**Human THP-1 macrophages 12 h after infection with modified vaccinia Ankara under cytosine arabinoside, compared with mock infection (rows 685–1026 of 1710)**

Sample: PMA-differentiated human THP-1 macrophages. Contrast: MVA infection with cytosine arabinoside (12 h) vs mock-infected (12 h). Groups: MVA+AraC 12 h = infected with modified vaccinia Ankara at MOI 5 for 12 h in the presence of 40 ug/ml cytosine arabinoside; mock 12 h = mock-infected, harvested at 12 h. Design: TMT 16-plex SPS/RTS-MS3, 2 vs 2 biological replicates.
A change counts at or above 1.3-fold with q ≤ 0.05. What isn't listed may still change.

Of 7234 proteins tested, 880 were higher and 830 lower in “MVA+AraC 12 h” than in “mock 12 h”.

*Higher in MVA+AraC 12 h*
gene_name,accession,protein,factor
PON2,Q15165,Serum paraoxonase/arylesterase 2,1.5×
OXNAD1,Q96HP4,Oxidoreductase NAD-binding domain-containing protein 1,1.5×
TFAM,Q00059,"Transcription factor A, mitochondrial",1.5×
CHTF18,Q8WVB6,Chromosome transmission fidelity protein 18 homolog,1.5×
ITGA4,P13612,Integrin alpha-4,1.5×
H2BC26,Q8N257,Histone H2B type 3-B,1.5×
SDF2L1,Q9HCN8,Stromal cell-derived factor 2-like protein 1,1.5×
OCIAD2,Q56VL3,OCIA domain-containing protein 2,1.5×
H2BC18,Q5QNW6,Histone H2B type 2-F,1.5×
CNPY3,Q9BT09,Protein canopy homolog 3,1.5×
GPX7,Q96SL4,Glutathione peroxidase 7,1.5×
LRIF1,Q5T3J3,Ligand-dependent nuclear receptor-interacting factor 1,1.5×
TMEM11,P17152,"Transmembrane protein 11, mitochondrial",1.5×
MED10,Q9BTT4,Mediator of RNA polymerase II transcription subunit 10,1.5×
IQGAP3,Q86VI3,Ras GTPase-activating-like protein IQGAP3,1.5×
ACSF2,Q96CM8,"Medium-chain acyl-CoA ligase ACSF2, mitochondrial",1.5×
RAB23,Q9ULC3,Ras-related protein Rab-23,1.5×
ATF3,P18847,Cyclic AMP-dependent transcription factor ATF-3,1.5×
GOT2,P00505,"Aspartate aminotransferase, mitochondrial",1.5×
H3C1,P68431,Histone H3.1,1.5×
FECH,P22830,"Ferrochelatase, mitochondrial",1.5×
ALDH5A1,P51649,"Succinate-semialdehyde dehydrogenase, mitochondrial",1.5×
ALDH6A1,Q02252,"Methylmalonate-semialdehyde/malonate-semialdehyde dehydrogenase [acylating], mitochondrial",1.5×
UBXN8,O00124,UBX domain-containing protein 8,1.5×
CCDC186,Q7Z3E2,Coiled-coil domain-containing protein 186,1.5×
NDUFAF3,Q9BU61,NADH dehydrogenase [ubiquinone] 1 alpha subcomplex assembly factor 3,1.5×
CPNE2,Q96FN4,Copine-2,1.5×
BCKDHA,P12694,"2-oxoisovalerate dehydrogenase subunit alpha, mitochondrial",1.5×
H2AX,P16104,Histone H2AX,1.5×
SDHB,P21912,"Succinate dehydrogenase [ubiquinone] iron-sulfur subunit, mitochondrial",1.5×
ERP29,P30040,Endoplasmic reticulum resident protein 29,1.5×
DNAH17,Q9UFH2,Dynein axonemal heavy chain 17,1.5×
PHIP,Q8WWQ0,PH-interacting protein,1.5×
FBXO6,Q9NRD1,F-box only protein 6,1.5×
C4orf33,Q8N1A6,UPF0462 protein C4orf33,1.5×
NDUFA13,Q9P0J0,NADH dehydrogenase [ubiquinone] 1 alpha subcomplex subunit 13,1.5×
NUBPL,Q8TB37,Iron-sulfur cluster transfer protein NUBPL,1.5×
GSDMD,P57764,Gasdermin-D,1.5×
SLC25A12,O75746,"Electrogenic aspartate/glutamate antiporter SLC25A12, mitochondrial",1.5×
TRAP1,Q12931,"Heat shock protein 75 kDa, mitochondrial",1.5×
EHHADH,Q08426,Peroxisomal bifunctional enzyme,1.5×
MCM2,P49736,DNA replication licensing factor MCM2,1.5×
SNAP91,O60641,Clathrin coat assembly protein AP180,1.5×
TTC7B,Q86TV6,Tetratricopeptide repeat protein 7B,1.5×
NARS2,Q96I59,Asparaginyl-tRNA synthetase,1.5×
WIPI2,Q9Y4P8,WD repeat domain phosphoinositide-interacting protein 2,1.5×
SLC25A5,P05141,ADP/ATP translocase 2,1.5×
CENPH,Q9H3R5,Centromere protein H,1.5×
HINT2,Q9BX68,Adenosine 5'-monophosphoramidase HINT2,1.5×
MCFD2,Q8NI22,Multiple coagulation factor deficiency protein 2,1.5×
TJP1,Q07157,Tight junction protein 1,1.5×
HSPA1L,P34931,Heat shock 70 kDa protein 1-like,1.5×
TOMM6,Q96B49,Mitochondrial import receptor subunit TOM6 homolog,1.5×
H4C1,P62805,Histone H4,1.5×
BDH1,Q02338,"D-beta-hydroxybutyrate dehydrogenase, mitochondrial",1.5×
PRKCB,P05771,Protein kinase C beta type,1.5×
ETFDH,Q16134,"Electron transfer flavoprotein-ubiquinone oxidoreductase, mitochondrial",1.5×
PGAP6,Q9HCN3,Post-GPI attachment to proteins factor 6,1.5×
ITFG2,Q969R8,KICSTOR complex protein ITFG2,1.5×
MRPL10,Q7Z7H8,Large ribosomal subunit protein uL10m,1.5×
PEF1,Q9UBV8,Peflin,1.5×
ACAT1,P24752,"Acetyl-CoA acetyltransferase, mitochondrial",1.5×
NDUFB3,O43676,NADH dehydrogenase [ubiquinone] 1 beta subcomplex subunit 3,1.5×
COLGALT1,Q8NBJ5,Procollagen galactosyltransferase 1,1.5×
ERO1B,Q86YB8,ERO1-like protein beta,1.5×
MYO18A,Q92614,Unconventional myosin-XVIIIa,1.5×
DNAJC5,Q9H3Z4,DnaJ homolog subfamily C member 5,1.5×
FKBP7,Q9Y680,Peptidyl-prolyl cis-trans isomerase FKBP7,1.5×
ACADS,P16219,"Short-chain specific acyl-CoA dehydrogenase, mitochondrial",1.5×
TOR2A,Q5JU69,Torsin-2A,1.5×
MESD,Q14696,LRP chaperone MESD,1.5×
PLD1,Q13393,Phospholipase D1,1.5×
PIGK,Q92643,GPI-anchor transamidase,1.5×
UQCC1,Q9NVA1,Ubiquinol-cytochrome c reductase complex assembly factor 1,1.5×
SAMM50,Q9Y512,Sorting and assembly machinery component 50 homolog,1.5×
PLCH1,Q4KWH8,"1-phosphatidylinositol 4,5-bisphosphate phosphodiesterase eta-1",1.5×
AFF4,Q9UHB7,AF4/FMR2 family member 4,1.5×
NDUFA7,O95182,NADH dehydrogenase [ubiquinone] 1 alpha subcomplex subunit 7,1.5×
CPNE3,O75131,Copine-3,1.5×
PIGU,Q9H490,GPI-anchor transamidase component PIGU,1.5×
SSBP1,Q04837,"Single-stranded DNA-binding protein, mitochondrial",1.5×
TMLHE,Q9NVH6,"Trimethyllysine dioxygenase, mitochondrial",1.5×
KSR1,Q8IVT5,Kinase suppressor of Ras 1,1.5×
ZMYM4,Q5VZL5,Zinc finger MYM-type protein 4,1.5×
GLDC,P23378,"Glycine dehydrogenase (decarboxylating), mitochondrial",1.5×
HPS1,Q92902,BLOC-3 complex member HPS1,1.5×
NUCB2,P80303,Nucleobindin-2,1.5×
CPM,P14384,Carboxypeptidase M,1.5×
MTX2,O75431,Metaxin-2,1.5×
SCO1,O75880,"Protein SCO1 homolog, mitochondrial",1.5×
HAAO,P46952,"3-hydroxyanthranilate 3,4-dioxygenase",1.5×
CPNE1,Q99829,Copine-1,1.5×
ATP5F1B,P06576,"ATP synthase F(1) complex subunit beta, mitochondrial",1.5×
TOMM5,Q8N4H5,Mitochondrial import receptor subunit TOM5 homolog,1.5×
H6PD,O95479,GDH/6PGL endoplasmic bifunctional protein,1.5×
DECR1,Q16698,"2,4-dienoyl-CoA reductase [(3E)-enoyl-CoA-producing], mitochondrial",1.5×
DGLUCY,Q7Z3D6,"D-glutamate cyclase, mitochondrial",1.5×
CES1,P23141,Liver carboxylesterase 1,1.5×
RFC3,P40938,Replication factor C subunit 3,1.5×
HSPE1,P61604,"10 kDa heat shock protein, mitochondrial",1.5×
MIX23,Q4VC31,Protein MIX23,1.5×
TIMM17B,O60830,Mitochondrial import inner membrane translocase subunit Tim17-B,1.5×
CLYBL,Q8N0X4,"Citramalyl-CoA lyase, mitochondrial",1.5×
MRPL12,P52815,Large ribosomal subunit protein bL12m,1.5×
SLC25A11,Q02978,Mitochondrial 2-oxoglutarate/malate carrier protein,1.5×
HDHD3,Q9BSH5,Haloacid dehalogenase-like hydrolase domain-containing protein 3,1.5×
NDUFS7,O75251,"NADH dehydrogenase [ubiquinone] iron-sulfur protein 7, mitochondrial",1.5×
SUCLG2,Q96I99,"Succinate--CoA ligase [GDP-forming] subunit beta, mitochondrial",1.5×
PBRM1,Q86U86,Protein polybromo-1,1.5×
FAM185A,Q8N0U4,Protein FAM185A,1.5×
AGO1,Q9UL18,Protein argonaute-1,1.5×
SLC30A1,Q9Y6M5,Proton-coupled zinc antiporter SLC30A1,1.5×
UQCRC2,P22695,"Cytochrome b-c1 complex subunit 2, mitochondrial",1.5×
SDHA,P31040,"Succinate dehydrogenase [ubiquinone] flavoprotein subunit, mitochondrial",1.5×
PCCA,P05165,"Propionyl-CoA carboxylase alpha chain, mitochondrial",1.5×
CRTAP,O75718,Cartilage-associated protein,1.4×
CNPY2,Q9Y2B0,Protein canopy homolog 2,1.4×
SLC25A15,Q9Y619,Mitochondrial ornithine transporter 1,1.4×
IVD,P26440,"Isovaleryl-CoA dehydrogenase, mitochondrial",1.4×
ALDH7A1,P49419,Alpha-aminoadipic semialdehyde dehydrogenase,1.4×
RAD50,Q92878,DNA repair protein RAD50,1.4×
DGKD,Q16760,Diacylglycerol kinase delta,1.4×
NDUFS4,O43181,"NADH dehydrogenase [ubiquinone] iron-sulfur protein 4, mitochondrial",1.4×
MRPL45,Q9BRJ2,Large ribosomal subunit protein mL45,1.4×
SUPV3L1,Q8IYB8,"ATP-dependent RNA helicase SUPV3L1, mitochondrial",1.4×
PDPR,Q8NCN5,"Pyruvate dehydrogenase phosphatase regulatory subunit, mitochondrial",1.4×
FARS2,O95363,"Phenylalanine--tRNA ligase, mitochondrial",1.4×
ACADSB,P45954,"Short/branched chain specific acyl-CoA dehydrogenase, mitochondrial",1.4×
SFXN4,Q6P4A7,Sideroflexin-4,1.4×
HEG1,Q9ULI3,Protein HEG homolog 1,1.4×
TIMM23B,Q5SRD1,Mitochondrial import inner membrane translocase subunit Tim23B,1.4×
PEX11B,O96011,Peroxisomal membrane protein 11B,1.4×
GOLGA7,Q7Z5G4,Golgin subfamily A member 7,1.4×
MCM3,P25205,DNA replication licensing factor MCM3,1.4×
PLCD1,P51178,"1-phosphatidylinositol 4,5-bisphosphate phosphodiesterase delta-1",1.4×
PRKCSH,P14314,Glucosidase 2 subunit beta,1.4×
CYBB,P04839,NADPH oxidase 2,1.4×
SMC4,Q9NTJ3,Structural maintenance of chromosomes protein 4,1.4×
SEH1L,Q96EE3,Nucleoporin SEH1,1.4×
MRPL22,Q9NWU5,Large ribosomal subunit protein uL22m,1.4×
SLC16A1,P53985,Monocarboxylate transporter 1,1.4×
COQ9,O75208,"Ubiquinone biosynthesis protein COQ9, mitochondrial",1.4×
IGF1R,P08069,Insulin-like growth factor 1 receptor,1.4×
PNPT1,Q8TCS8,"Polyribonucleotide nucleotidyltransferase 1, mitochondrial",1.4×
STK16,O75716,Serine/threonine-protein kinase 16,1.4×
PRTN3,P24158,Myeloblastin,1.4×
NEDD1,Q8NHV4,Protein NEDD1,1.4×
SUCLG1,P53597,"Succinate--CoA ligase [ADP/GDP-forming] subunit alpha, mitochondrial",1.4×
C1QBP,Q07021,"Complement component 1 Q subcomponent-binding protein, mitochondrial",1.4×
CYBC1,Q9BQA9,Cytochrome b-245 chaperone 1,1.4×
HMGCL,P35914,"Hydroxymethylglutaryl-CoA lyase, mitochondrial",1.4×
HSPA2,P54652,Heat shock-related 70 kDa protein 2,1.4×
PECAM1,P16284,Platelet endothelial cell adhesion molecule,1.4×
ITGAV,P06756,Integrin alpha-V,1.4×
HPS4,Q9NQG7,BLOC-3 complex member HPS4,1.4×
HSD17B8,Q92506,(3R)-3-hydroxyacyl-CoA dehydrogenase,1.4×
FASTKD3,Q14CZ7,"FAST kinase domain-containing protein 3, mitochondrial",1.4×
ERCC3,P19447,General transcription and DNA repair factor IIH helicase/translocase subunit XPB,1.4×
ALDH1B1,P30837,"Aldehyde dehydrogenase X, mitochondrial",1.4×
NDUFAF1,Q9Y375,"Complex I intermediate-associated protein 30, mitochondrial",1.4×
WARS2,Q9UGM6,"Tryptophan--tRNA ligase, mitochondrial",1.4×
IDH3B,O43837,"Isocitrate dehydrogenase [NAD] subunit beta, mitochondrial",1.4×
SMC6,Q96SB8,Structural maintenance of chromosomes protein 6,1.4×
THG1L,Q9NWX6,Probable tRNA(His) guanylyltransferase,1.4×
GLUD1,P00367,"Glutamate dehydrogenase 1, mitochondrial",1.4×
TIFA,Q96CG3,TRAF-interacting protein with FHA domain-containing protein A,1.4×
ATP1A3,P13637,Sodium/potassium-transporting ATPase subunit alpha-3,1.4×
CABLES2,Q9BTV7,CDK5 and ABL1 enzyme substrate 2,1.4×
SNAP47,Q5SQN1,Synaptosomal-associated protein 47,1.4×
DNAJC19,Q96DA6,Mitochondrial import inner membrane translocase subunit TIM14,1.4×
FKBP9,O95302,Peptidyl-prolyl cis-trans isomerase FKBP9,1.4×

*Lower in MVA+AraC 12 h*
gene,accession,protein_name,factor
SPRED1,Q7Z699,"Sprouty-related, EVH1 domain-containing protein 1",1.7×
MAN1C1,Q9NR34,"Mannosyl-oligosaccharide 1,2-alpha-mannosidase IC",1.7×
MAP1LC3B,Q9GZQ8,Microtubule-associated protein 1 light chain 3 beta,1.7×
NOP14,P78316,Nucleolar protein 14,1.6×
ZC3H3,Q8IXZ2,Zinc finger CCCH domain-containing protein 3,1.6×
PPT1,P50897,Palmitoyl-protein thioesterase 1,1.6×
WWP2,O00308,NEDD4-like E3 ubiquitin-protein ligase WWP2,1.6×
SELENOS,Q9BQE4,Selenoprotein S,1.6×
ATF7,P17544,Cyclic AMP-dependent transcription factor ATF-7,1.6×
PDCD4,Q53EL6,Programmed cell death protein 4,1.6×
GLT8D1,Q68CQ7,Glycosyltransferase 8 domain-containing protein 1,1.6×
ANKRD46,Q86W74,Ankyrin repeat domain-containing protein 46,1.6×
ATXN7L3B,Q96GX2,Ataxin-7-like protein 3B,1.6×
TSR3,Q9UJK0,18S rRNA aminocarboxypropyltransferase,1.6×
APP,P05067,Amyloid-beta precursor protein,1.6×
CEBPD,P49716,CCAAT/enhancer-binding protein delta,1.6×
FCGRT,P55899,IgG receptor FcRn large subunit p51,1.6×
APPBP2,Q92624,Amyloid protein-binding protein 2,1.6×
SLC9A1,P19634,Sodium/hydrogen exchanger 1,1.6×
FEZ2,Q9UHY8,Fasciculation and elongation protein zeta-2,1.6×
GLRX5,Q86SX6,"Glutaredoxin-related protein 5, mitochondrial",1.6×
SCAPER,Q9BY12,S phase cyclin A-associated protein in the endoplasmic reticulum,1.6×
RFX7,Q2KHR2,DNA-binding protein RFX7,1.6×
GLA,P06280,Alpha-galactosidase A,1.6×
PRDM15,P57071,PR domain zinc finger protein 15,1.6×
GOLM1,Q8NBJ4,Golgi membrane protein 1,1.6×
POLR2I,P36954,DNA-directed RNA polymerase II subunit RPB9,1.6×
PDLIM2,Q96JY6,PDZ and LIM domain protein 2,1.6×
CNTLN,Q9NXG0,Centlein,1.6×
ESS2,Q96DF8,Splicing factor ESS-2 homolog,1.6×
FPGS,Q05932,"Folylpolyglutamate synthase, mitochondrial",1.6×
AEBP2,Q6ZN18,Zinc finger protein AEBP2,1.6×
GATAD2A,Q86YP4,Transcriptional repressor p66-alpha,1.6×
ADD1,P35611,Alpha-adducin,1.6×
GLTP,Q9NZD2,Glycolipid transfer protein,1.6×
SSBP3,Q9BWW4,Single-stranded DNA-binding protein 3,1.6×
ZBTB17,Q13105,Zinc finger and BTB domain-containing protein 17,1.6×
NBR1,Q14596,Next to BRCA1 gene 1 protein,1.6×
PMM1,Q92871,Phosphomannomutase 1,1.6×
MAST3,O60307,Microtubule-associated serine/threonine-protein kinase 3,1.6×
CSNK1E,P49674,Casein kinase I isoform epsilon,1.6×
FBXL6,Q8N531,F-box/LRR-repeat protein 6,1.6×
SECISBP2,Q96T21,Selenocysteine insertion sequence-binding protein 2,1.6×
STX6,O43752,Syntaxin-6,1.6×
CTU1,Q7Z7A3,Cytoplasmic tRNA 2-thiolation protein 1,1.6×
NDST1,P52848,Bifunctional heparan sulfate N-deacetylase/N-sulfotransferase 1,1.6×
SQSTM1,Q13501,Sequestosome-1,1.6×
INA,Q16352,Alpha-internexin,1.6×
ZNF706,Q9Y5V0,Zinc finger protein 706,1.6×
ASB6,Q9NWX5,Ankyrin repeat and SOCS box protein 6,1.6×
AKNA,Q7Z591,Microtubule organization protein AKNA,1.6×
PALS1,Q8N3R9,Protein PALS1,1.6×
UTP25,Q68CQ4,U3 small nucleolar RNA-associated protein 25 homolog,1.6×
DNAJB6,O75190,DnaJ homolog subfamily B member 6,1.6×
CWC25,Q9NXE8,Pre-mRNA-splicing factor CWC25 homolog,1.6×
PHLDB1,Q86UU1,Pleckstrin homology-like domain family B member 1,1.6×
NOP53,Q9NZM5,Ribosome biogenesis protein NOP53,1.6×
KHNYN,O15037,Protein KHNYN,1.6×
SPHK1,Q9NYA1,Sphingosine kinase 1,1.6×
FADS3,Q9Y5Q0,Fatty acid desaturase 3,1.6×
PRRC2B,Q5JSZ5,Protein PRRC2B,1.6×
FUCA2,Q9BTY2,Plasma alpha-L-fucosidase,1.6×
UBE2A,P49459,Ubiquitin-conjugating enzyme E2 A,1.6×
SAR1B,Q9Y6B6,Small COPII coat GTPase SAR1B,1.6×
SLC1A3,P43003,Excitatory amino acid transporter 1,1.6×
HDAC5,Q9UQL6,Histone deacetylase 5,1.6×
TMEM214,Q6NUQ4,Transmembrane protein 214,1.6×
TNFAIP8L3,Q5GJ75,Tumor necrosis factor alpha-induced protein 8-like protein 3,1.6×
AKAP13,Q12802,A-kinase anchor protein 13,1.6×
RNF111,Q6ZNA4,E3 ubiquitin-protein ligase Arkadia,1.6×
LRR1,Q96L50,Leucine-rich repeat protein 1,1.6×
FAM193B,Q96PV7,Protein FAM193B,1.6×
STING1,Q86WV6,Stimulator of interferon genes protein,1.6×
ENDOG,Q14249,"Endonuclease G, mitochondrial",1.6×
RASSF5,Q8WWW0,Ras association domain-containing protein 5,1.6×
TCF25,Q9BQ70,Ribosome quality control complex subunit TCF25,1.6×
PPP1R8,Q12972,Nuclear inhibitor of protein phosphatase 1,1.6×
NUDCD3,Q8IVD9,NudC domain-containing protein 3,1.6×
SIRT7,Q9NRC8,NAD-dependent protein deacetylase sirtuin-7,1.6×
CGGBP1,Q9UFW8,CGG triplet repeat-binding protein 1,1.6×
CIB1,Q99828,Calcium and integrin-binding protein 1,1.6×
NUCB1,Q02818,Nucleobindin-1,1.6×
TMEM59,Q9BXS4,Transmembrane protein 59,1.6×
TATDN2,Q93075,3'-5' RNA nuclease TATDN2,1.6×
SESN1,Q9Y6P5,Sestrin-1,1.6×
GRN,P28799,Progranulin,1.6×
DLG5,Q8TDM6,Disks large homolog 5,1.6×
YTHDF2,Q9Y5A9,YTH domain-containing family protein 2,1.5×
KDM4A,O75164,Lysine-specific demethylase 4A,1.5×
GIPC1,O14908,PDZ domain-containing protein GIPC1,1.5×
BAIAP2,Q9UQB8,BAR/IMD domain-containing adapter protein 2,1.5×
MRTFA,Q969V6,Myocardin-related transcription factor A,1.5×
CRY2,Q49AN0,Cryptochrome-2,1.5×
RNF220,Q5VTB9,E3 ubiquitin-protein ligase RNF220,1.5×
BRPF3,Q9ULD4,Bromodomain and PHD finger-containing protein 3,1.5×
CUL7,Q14999,Cullin-7,1.5×
CDK5RAP2,Q96SN8,CDK5 regulatory subunit-associated protein 2,1.5×
USP33,Q8TEY7,Ubiquitin carboxyl-terminal hydrolase 33,1.5×
KLHL28,Q9NXS3,Kelch-like protein 28,1.5×
TRIM11,Q96F44,E3 ubiquitin-protein ligase TRIM11,1.5×
EVI2A,P22794,Protein EVI2A,1.5×
CEP78,Q5JTW2,Centrosomal protein of 78 kDa,1.5×
TMF1,P82094,TATA element modulatory factor,1.5×
C1orf122,Q6ZSJ8,Uncharacterized protein C1orf122,1.5×
FNDC3B,Q53EP0,Fibronectin type III domain-containing protein 3B,1.5×
HSBP1,O75506,Heat shock factor-binding protein 1,1.5×
TPP1,O14773,Tripeptidyl-peptidase 1,1.5×
YJU2B,P13994,Probable splicing factor YJU2B,1.5×
SDF4,Q9BRK5,45 kDa calcium-binding protein,1.5×
ZBTB40,Q9NUA8,Zinc finger and BTB domain-containing protein 40,1.5×
RRAD,P55042,GTP-binding protein RAD,1.5×
STYX,Q8WUJ0,Serine/threonine/tyrosine-interacting protein,1.5×
SH3BP5L,Q7L8J4,SH3 domain-binding protein 5-like,1.5×
GPATCH4,Q5T3I0,G patch domain-containing protein 4,1.5×
ZNHIT6,Q9NWK9,Box C/D snoRNA protein 1,1.5×
MED25,Q71SY5,Mediator of RNA polymerase II transcription subunit 25,1.5×
PRKACA,P17612,cAMP-dependent protein kinase catalytic subunit alpha,1.5×
SMIM19,Q96E16,Small integral membrane protein 19,1.5×
ADI1,Q9BV57,Acireductone dioxygenase,1.5×
NIN,Q8N4C6,Ninein,1.5×
CDC34,P49427,Ubiquitin-conjugating enzyme E2 R1,1.5×
POLRMT,O00411,"DNA-directed RNA polymerase, mitochondrial",1.5×
NR2C1,P13056,Nuclear receptor subfamily 2 group C member 1,1.5×
KDM4B,O94953,Lysine-specific demethylase 4B,1.5×
TAX1BP1,Q86VP1,Tax1-binding protein 1,1.5×
CFAP298,P57076,Cilia- and flagella-associated protein 298,1.5×
DOK3,Q7L591,Docking protein 3,1.5×
PPIL2,Q13356,RING-type E3 ubiquitin-protein ligase PPIL2,1.5×
SIRPA,P78324,Tyrosine-protein phosphatase non-receptor type substrate 1,1.5×
RILPL2,Q969X0,RILP-like protein 2,1.5×
TAB2,Q9NYJ8,TGF-beta-activated kinase 1 and MAP3K7-binding protein 2,1.5×
TPRN,Q4KMQ1,Taperin,1.5×
RABAC1,Q9UI14,Prenylated Rab acceptor protein 1,1.5×
DESI1,Q6ICB0,Desumoylating isopeptidase 1,1.5×
NFATC2IP,Q8NCF5,NFATC2-interacting protein,1.5×
STEAP1,Q9UHE8,STEAP1 protein,1.5×
EHD1,Q9H4M9,EH domain-containing protein 1,1.5×
KLHL26,Q53HC5,Kelch-like protein 26,1.5×
BAG6,P46379,Large proline-rich protein BAG6,1.5×
ULK1,O75385,Serine/threonine-protein kinase ULK1,1.5×
DCUN1D4,Q92564,DCN1-like protein 4,1.5×
GPR108,Q9NPR9,Protein GPR108,1.5×
USP11,P51784,Ubiquitin carboxyl-terminal hydrolase 11,1.5×
PLIN2,Q99541,Perilipin-2,1.5×
ZNF574,Q6ZN55,Zinc finger protein 574,1.5×
NIBAN2,Q96TA1,Protein Niban 2,1.5×
GFPT2,O94808,Glutamine--fructose-6-phosphate aminotransferase [isomerizing] 2,1.5×
CARNMT1,Q8N4J0,Carnosine N-methyltransferase,1.5×
ERCC1,P07992,DNA excision repair protein ERCC-1,1.5×
CYTH2,Q99418,Cytohesin-2,1.5×
CDC73,Q6P1J9,Parafibromin,1.5×
SQLE,Q14534,Squalene monooxygenase,1.5×
MCRIP1,C9JLW8,Mapk-regulated corepressor-interacting protein 1,1.5×
FOXO3,O43524,Forkhead box protein O3,1.5×
NSA2,O95478,Ribosome biogenesis protein NSA2 homolog,1.5×
ZNF281,Q9Y2X9,Zinc finger protein 281,1.5×
ALKBH5,Q6P6C2,RNA demethylase ALKBH5,1.5×
ZFP36L1,Q07352,mRNA decay activator protein ZFP36L1,1.5×
LIAT1,Q6ZQX7,Protein LIAT1,1.5×
BRD9,Q9H8M2,Bromodomain-containing protein 9,1.5×
TMTC1,Q8IUR5,Protein O-mannosyl-transferase TMTC1,1.5×
IVNS1ABP,Q9Y6Y0,Influenza virus NS1A-binding protein,1.5×
B4GALT3,O60512,"Beta-1,4-galactosyltransferase 3",1.5×
KPNA2,P52292,Importin subunit alpha-1,1.5×
TMEM87B,Q96K49,Transmembrane protein 87B,1.5×
TIMM17A,Q99595,Mitochondrial import inner membrane translocase subunit Tim17-A,1.5×
PRPH,P41219,Peripherin,1.5×
CFAP58,Q5T655,Cilia- and flagella-associated protein 58,1.5×
BAG4,O95429,BAG family molecular chaperone regulator 4,1.5×
DCAF13,Q9NV06,DDB1- and CUL4-associated factor 13,1.5×
ZNF593,O00488,Zinc finger protein 593,1.5×